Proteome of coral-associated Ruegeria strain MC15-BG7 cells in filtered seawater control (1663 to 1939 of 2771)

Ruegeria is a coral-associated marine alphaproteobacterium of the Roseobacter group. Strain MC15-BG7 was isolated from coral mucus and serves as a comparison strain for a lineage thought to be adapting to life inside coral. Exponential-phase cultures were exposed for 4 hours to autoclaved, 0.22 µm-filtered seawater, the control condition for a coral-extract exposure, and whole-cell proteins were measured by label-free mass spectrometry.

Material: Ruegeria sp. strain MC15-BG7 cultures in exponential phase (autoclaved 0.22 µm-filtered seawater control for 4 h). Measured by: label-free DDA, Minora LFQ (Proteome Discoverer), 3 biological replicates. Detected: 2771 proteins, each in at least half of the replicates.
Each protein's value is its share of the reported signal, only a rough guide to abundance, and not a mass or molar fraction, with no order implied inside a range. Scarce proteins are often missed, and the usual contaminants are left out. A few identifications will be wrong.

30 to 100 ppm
- A5_00050 (hypothetical protein)
- A5_00081 (hypothetical protein)
- A5_00135 (3-isopropylmalate dehydratase small subunit 1)
- A5_00267 (Histone deacetylase-like amidohydrolase)
- A5_00408 (3,6-anhydro-alpha-L-galactose dehydrogenase)
- A5_00510 (hypothetical protein)
- A5_00641 (Dicamba O-demethylase 1, ferredoxin reductase component)
- A5_00665 (3-succinoylsemialdehyde-pyridine dehydrogenase)
- A5_00695 (hypothetical protein)
- A5_00893 (hypothetical protein)
- A5_00948 (hypothetical protein)
- A5_01189 (Aerobic cobaltochelatase subunit CobS)
- A5_01192 (Glutamine transport ATP-binding protein GlnQ)
- A5_01243 (2-aminoadipate transaminase)
- A5_01305 (Protein FixA)
- A5_01371 (hypothetical protein)
- A5_01415 (hypothetical protein)
- A5_01473 (Low specificity L-threonine aldolase)
- A5_01630 (Propionyl-CoA carboxylase beta chain)
- A5_01738 (Acylamidase)
- A5_01758 (hypothetical protein)
- A5_01891 (hypothetical protein)
- A5_02003 (Nicotinate-nucleotide--dimethylbenzimidazole phosphoribosyltransferase)
- A5_02102 (Cysteine desulfurase)
- A5_02246 (hypothetical protein)
- A5_02465 (hypothetical protein)
- A5_02566 (3-oxoacyl-[acyl-carrier-protein] reductase FabG)
- A5_02584 (LPS-assembly protein LptD)
- A5_02628 (Phosphate acyltransferase)
- A5_02643 (Exodeoxyribonuclease III)
- A5_02734 (3-oxoacyl-[acyl-carrier-protein] synthase 2)
- A5_02815 (hypothetical protein)
- A5_03179 (Ribonuclease J1)
- A5_03195 (hypothetical protein)
- A5_03207 (Acetyl-/propionyl-coenzyme A carboxylase alpha chain)
- A5_03321 (Phosphogluconate dehydratase)
- A5_03345 (Threonine synthase)
- A5_03388 (Holliday junction ATP-dependent DNA helicase RuvA)
- A5_03499 (Fatty acid oxidation complex subunit alpha)
- A5_03518 (3-oxoadipyl-CoA/3-oxo-5,6-dehydrosuberyl-CoA thiolase)
- A5_03576 (hypothetical protein)
- A5_03591 (2-isopropylmalate synthase)
- A5_03646 (Succinate dehydrogenase flavoprotein subunit)
- A5_03671 (Diaminopimelate decarboxylase)
- A5_03908 (hypothetical protein)
- A5_04116 (UDP-N-acetyl-2-amino-2-deoxy-D-glucuronate oxidase)
- B4_00070 (LL-diaminopimelate aminotransferase)
- B4_00112 (Sulfite dehydrogenase subunit A)
- B4_00136 (hypothetical protein)
- B4_00144 (putative ABC transporter ATP-binding protein YejF)
- B4_00670 (N5-carboxyaminoimidazole ribonucleotide synthase)
- B4_00726 (hypothetical protein)
- B4_00737 (HTH-type transcriptional regulator MetR)
- B4_00877 (Glutamate--isopropylamine ligase)
- B4_00927 (hypothetical protein)
- B4_01061 (Proline--tRNA ligase)
- B4_01118 (UDP-N-acetylglucosamine--N-acetylmuramyl- (pentapeptide) pyrophosphoryl-undecaprenol N-acetylglucosamine transferase)
- B4_01281 (hypothetical protein)
- B4_01303 (Threonine--tRNA ligase)
- B4_01323 (hypothetical protein)
- B4_01358 (Kynureninase)
- B4_01411 (8-amino-3,8-dideoxy-alpha-D-manno-octulosonate transaminase)
- B4_01436 (NADH-quinone oxidoreductase chain 3)
- B4_01571 (Nopaline-binding periplasmic protein)
- B4_01572 (Octopine permease ATP-binding protein P)
- B4_01648 (putative D-xylose utilization operon transcriptional repressor)
- B4_01694 (NAD-dependent dihydropyrimidine dehydrogenase subunit PreT)
- B4_01708 (hypothetical protein)
- B4_01721 (Ectoine-binding periplasmic protein TeaA)
- B4_01732 (Inner membrane protein YiaV)
- B4_01819 (Peroxiredoxin)
- B4_01899 (Phosphoribosylformylglycinamidine synthase subunit PurL)
- B4_01913 (Methionine synthase)
- B4_02032 (Phosphate import ATP-binding protein PstB)
- B4_02078 (GTP-binding protein TypA/BipA)
- B4_02089 (hypothetical protein)
- B4_02133 (Carboxylesterase 2)
- B4_02188 (Glucose-6-phosphate 1-dehydrogenase)
- B4_02191 (DNA gyrase subunit A)
- B4_02239 (Replicative DNA helicase)
- B4_02259 (hypothetical protein)
- B4_02264 (putative protein YhaZ)
- B4_02423 (Peptide chain release factor RF2)
- B4_02427 (Aspartate aminotransferase)
- B4_02543
- B4_02546 (Multidrug resistance protein MdtA)
- B4_02766 (3-phenylpropionate-dihydrodiol/cinnamic acid-dihydrodiol dehydrogenase)
- B4_02900 (Cytidylate kinase)
- B4_02991 (Phosphoenolpyruvate carboxykinase (ATP))
- B4_03062 (HTH-type transcriptional regulator DmlR)
- B4_03078 (hypothetical protein)
- B4_03490 (putative 2,4-dienoyl-CoA reductase)
- B4_03619 (Glyceraldehyde-3-phosphate dehydrogenase 3)
- B4_03740 (Uroporphyrinogen decarboxylase)
- B4_03805 (Quinone oxidoreductase 1)
- B4_03875 (Glutathione import ATP-binding protein GsiA)
- B4_03921 (HTH-type quorum sensing-dependent transcriptional regulator VjbR)
- B4_04506 (Peptide methionine sulfoxide reductase MsrA 3)
- B4_04592 (Nitrous-oxide reductase)
- B4_04704 (Ferrochelatase)
- B4_05127 (hypothetical protein)
- B4_05212 (hypothetical protein)
- B4_05599 (Porin)
- BG7_00015 (Xanthine phosphoribosyltransferase)
- BG7_00126 (hypothetical protein)
- BG7_00129 (Adaptive-response sensory-kinase SasA)
- BG7_00132 (hypothetical protein)
- BG7_00223 (Ribonuclease E)
- BG7_00288 (C4-dicarboxylate TRAP transporter small permease protein DctQ)
- BG7_00343 (hypothetical protein)
- BG7_00360 (Periplasmic serine endoprotease DegP)
- BG7_00396 (Adenylate kinase)
- BG7_00447 (hypothetical protein)
- BG7_00462 (hypothetical protein)
- BG7_00732 (hypothetical protein)
- BG7_00754 (Methylmalonyl-CoA carboxyltransferase 12S subunit)
- BG7_00765 (hypothetical protein)
- BG7_00795 (Peptidase T)
- BG7_00894 (hypothetical protein)
- BG7_00944 (hypothetical protein)
- BG7_01109 (hypothetical protein)
- BG7_01118 (Phosphogluconate dehydratase)
- BG7_01201 (Isoleucine--tRNA ligase)
- BG7_01238 (Peptidyl-tRNA hydrolase)
- BG7_01253 (Cytidylate kinase)
- BG7_01320 (Ribulose-phosphate 3-epimerase)
- BG7_01365 (4-hydroxy-3-methylbut-2-enyl diphosphate reductase)
- BG7_01421 (hypothetical protein)
- BG7_01571 (Lysine--tRNA ligase)
- BG7_01572 (2-methoxy-6-polyprenyl-1,4-benzoquinol methylase, mitochondrial)
- BG7_01653 (Mesaconyl-CoA hydratase)
- BG7_02019 (putative protein kinase UbiB)
- BG7_02062 (Arabinose 5-phosphate isomerase KdsD)
- BG7_02300 (Arsenate reductase)
- BG7_02306 (Histone deacetylase-like amidohydrolase)
- BG7_02309 (Branched-chain-amino-acid aminotransferase)
- BG7_02324 (Cytochrome c1)
- BG7_02389 (Glutathione-binding protein GsiB)
- BG7_02469 (Bifunctional purine biosynthesis protein PurH)
- BG7_02490 (hypothetical protein)
- BG7_02562 (Glucose 1-dehydrogenase 2)
- BG7_02649 (Bifunctional chorismate mutase/prephenate dehydratase)
- BG7_02655 (Elongation factor G)
- BG7_02657 (Nitrogen fixation regulation protein FixK)
- BG7_02677 (DNA-directed RNA polymerase subunit beta)
- BG7_02708 (hypothetical protein)
- BG7_02830 (Histidinol-phosphate aminotransferase)
- BG7_02835 (hypothetical protein)
- BG7_02858 (hypothetical protein)
- BG7_02883 (Polyphenol oxidase)
- BG7_03111 (hypothetical protein)
- BG7_03175 (hypothetical protein)
- BG7_03234 (Precorrin-6Y C(5,15)-methyltransferase [decarboxylating])
- BG7_03251 (Elongation factor P)
- BG7_03269 (hypothetical protein)
- BG7_03387 (Endolytic murein transglycosylase)
- BG7_03423 (Penicillin-binding protein 1A)
- BG7_03452 (hypothetical protein)
- BG7_03469 (hypothetical protein)
- BG7_03510 (LPS-assembly protein LptD)
- BG7_03529 (hypothetical protein)
- BG7_03534 (5'-nucleotidase SurE)
- BG7_03632 (Anthranilate synthase component 2)
- BG7_03681 (Cytochrome bo(3) ubiquinol oxidase subunit 2)
- BG7_03708 (hypothetical protein)
- BG7_03829 (hypothetical protein)
- BG7_03874 (ATP-dependent RNA helicase DeaD)
- BG7_03896 (hypothetical protein)
- BG7_04058 (putative D,D-dipeptide transport system permease protein DdpC)
- BG7_04116 (Maltose/maltodextrin import ATP-binding protein MalK)
- BG7_04148 (Urocanate hydratase)
- BG7_04150 (Histidine ammonia-lyase)
- BG7_04283 (Phosphate-import permease protein PhnE)

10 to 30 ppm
- A5_00060 (Beta-ketothiolase BktB)
- A5_00064 (Tryptophan 2,3-dioxygenase)
- A5_00721 (Glycine dehydrogenase (decarboxylating))
- A5_01217 (tRNA (guanine-N(1)-)-methyltransferase)
- A5_01227 (Signal recognition particle protein)
- A5_01274 (Pyridoxine 5'-phosphate synthase)
- A5_01459 (hypothetical protein)
- A5_01570 (Glutathione transport system permease protein GsiC)
- A5_01632 (hypothetical protein)
- A5_01897 (Ribose-5-phosphate isomerase A)
- A5_02025 (Tungstate-binding protein TupA)
- A5_02210 (Acryloyl-CoA reductase (NADH))
- A5_02232 (Phosphoribosylformylglycinamidine synthase subunit PurL)
- A5_02798 (Putative cytokinin riboside 5'-monophosphate phosphoribohydrolase)
- A5_02803 (Sarcosine oxidase subunit alpha)
- A5_02824 (6,7-dimethyl-8-ribityllumazine synthase)
- A5_03305 (Ornithine carbamoyltransferase)
- A5_03450 (3-phosphoshikimate 1-carboxyvinyltransferase)
- A5_03484 (hypothetical protein)
- A5_03739 (Disulfide-bond oxidoreductase YfcG)
- A5_04110 (putative oxidoreductase)
- A5_04237 (Transcriptional regulatory protein OmpR)
- B4_00683 (Leucine-responsive regulatory protein)
- B4_00811 (Na(+)-translocating NADH-quinone reductase subunit B)
- B4_00934 (hypothetical protein)
- B4_01033 (HTH-type transcriptional regulator BetI)
- B4_01092 (hypothetical protein)
- B4_01268 (hypothetical protein)
- B4_01294 (Flavin-dependent thymidylate synthase)
- B4_01313 (hypothetical protein)
- B4_01643 (hypothetical protein)
- B4_01756 (Sporulation initiation inhibitor protein Soj)
- B4_01789 (hypothetical protein)
- B4_01852 (C4-dicarboxylate transport transcriptional regulatory protein DctD)
- B4_01918 (Phosphoribosylformylglycinamidine synthase subunit PurQ)
- B4_02004 (hypothetical protein)
- B4_02113 (Universal stress protein F)
- B4_02174 (Ribonuclease D)
- B4_02457 (Serine acetyltransferase)
- B4_02483 (Endolytic murein transglycosylase)
- B4_02502 (hypothetical protein)
- B4_02644 (hypothetical protein)
- B4_02649 (Acylamidase)
- B4_02842 (Primosomal protein N')
- B4_02922 (L-threo-3-hydroxyaspartate ammonia-lyase)
- B4_02972 (DNA topoisomerase 4 subunit A)
- B4_02995 ((2S)-methylsuccinyl-CoA dehydrogenase)
- B4_03005 (Signal peptidase I)
- B4_03289 (UDP-N-acetylglucosamine 1-carboxyvinyltransferase)
- B4_03485 (hypothetical protein)
- B4_03544 (3-succinoylsemialdehyde-pyridine dehydrogenase)
- B4_03551 (Endonuclease III)
- B4_03559 (2,4-dienoyl-CoA reductase)
- B4_03591 (HTH-type transcriptional regulator PrtR)
- B4_03707 (Leucine-responsive regulatory protein)
- B4_03789 (Mrr restriction system protein)
- B4_03964 (Cell shape-determining protein MreC)
- B4_04263 (Decarbamoylnovobiocin carbamoyltransferase)
- B4_04289 (GDP-L-fucose synthase)
- B4_04290 (GDP-mannose 4,6-dehydratase)
- B4_04514 (Adenine deaminase)
- B4_04727 (putative protein kinase UbiB)
- B4_04795 (hypothetical protein)
- B4_04880 (Phenylserine dehydratase)
- BG7_00239 (N-acetyl-gamma-glutamyl-phosphate reductase)
- BG7_00261 (Putative 3-oxopropanoate dehydrogenase)
- BG7_00305 (Molybdenum cofactor insertion chaperone PaoD)
- BG7_00337 (Tuberculostearic acid methyltransferase UfaA1)
- BG7_00400 (hypothetical protein)
- BG7_00434 (O-acetyl-L-homoserine sulfhydrylase)
- BG7_00548 (hypothetical protein)
- BG7_00726 (Bifunctional ligase/repressor BirA)
- BG7_00886 (Co-chaperone protein DjlA)
- BG7_00897 (Propionyl-CoA carboxylase beta chain)
- BG7_00937 (Glutamyl-tRNA(Gln) amidotransferase subunit A)
- BG7_00945 (hypothetical protein)
- BG7_00980 (Putative 2-hydroxyacid dehydrogenase)
- BG7_01122 (Aspartate kinase Ask_LysC)
- BG7_01167 (hypothetical protein)
- BG7_01304 (Alpha-D-ribose 1-methylphosphonate 5-triphosphate diphosphatase)
- BG7_01316 (hypothetical protein)
- BG7_01376 (Peptide deformylase)
- BG7_01433 (Maleylpyruvate isomerase)
- BG7_01504 (hypothetical protein)
- BG7_01551 (3D-(3,5/4)-trihydroxycyclohexane-1,2-dione hydrolase)
- BG7_02042 (hypothetical protein)
- BG7_02055 (hypothetical protein)
- BG7_02059 (Lipopolysaccharide export system ATP-binding protein LptB)
- BG7_02219 (Argininosuccinate synthase)
- BG7_02456 (hypothetical protein)
- BG7_02493 (hypothetical protein)
- BG7_02498 (Phosphoserine aminotransferase)
- BG7_02892 (hypothetical protein)
- BG7_02896 (Multidrug resistance protein MdtA)
- BG7_02964 (Carbon monoxide dehydrogenase small chain)
- BG7_03124 (Aspartate aminotransferase)
- BG7_03139 (Sialic acid-binding periplasmic protein SiaP)
- BG7_03330 (hypothetical protein)
- BG7_03338 (Protein translocase subunit SecD)
- BG7_03411 (hypothetical protein)
- BG7_03483 (hypothetical protein)
- BG7_03528 (Peptide chain release factor 3)
- BG7_04012 (hypothetical protein)
- BG7_04460 (hypothetical protein)